# rplp2 – Large ribosomal subunit protein P2 in Danio rerio

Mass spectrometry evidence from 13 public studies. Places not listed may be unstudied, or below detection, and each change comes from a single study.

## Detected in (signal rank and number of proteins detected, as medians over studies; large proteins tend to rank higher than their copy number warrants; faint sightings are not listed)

* endothelial cells | no. 170 of 2000 (1 study)
* larval trunk | no. 450 of 5700 (1 study)
* larva | no. 230 of 1300 (1 study)
* ventricle | no. 530 of 5000 (1 study)
* atrium | no. 560 of 5300 (1 study)
* eye | no. 390 of 1700 (2 studies, 290 to 490)
* telencephalon | no. 260 of 420 (2 studies, 52 to 470)
* heart ventricle | no. 290 of 440 (1 study)
* tectum and habenula | no. 480 of 720 (1 study)
* embryo | no. 1700 of 4600 (2 studies, 750 to 2700)
* sperm | no. 3300 of 4700 (1 study)

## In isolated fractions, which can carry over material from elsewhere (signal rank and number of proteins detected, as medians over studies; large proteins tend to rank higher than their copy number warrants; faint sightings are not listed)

* lens, cortex | no. 310 of 1600 (1 study)
* lens, nucleus | no. 400 of 1500 (1 study)